## Gallus gallus GNG2 (Guanine nucleotide-binding protein subunit gamma)

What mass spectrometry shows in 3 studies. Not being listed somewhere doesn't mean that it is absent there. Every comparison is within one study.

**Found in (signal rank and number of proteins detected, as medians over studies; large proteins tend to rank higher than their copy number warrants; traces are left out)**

- liver | rank 3100 of 5300 (1 study)
- DT40 cells | rank 3500 of 6100 (1 study)

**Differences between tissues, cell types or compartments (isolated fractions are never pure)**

- migrasomes (collagen) vs cell body [Gallus gallus embryo cells]: 3.2× higher (n=3)
- migrasomes (trypsin) vs cell body [Gallus gallus embryo cells]: 2.5× higher (n=2)